**PHPT1L (14 kDa phosphohistidine phosphatase), Gallus gallus**

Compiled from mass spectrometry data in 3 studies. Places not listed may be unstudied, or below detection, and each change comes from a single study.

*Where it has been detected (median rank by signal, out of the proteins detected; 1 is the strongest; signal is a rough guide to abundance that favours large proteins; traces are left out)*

brain | #1500 of 6300 (1 study)
embryonic fibroblasts | #1100 of 2300 (1 study)
liver | #2100 of 5300 (1 study)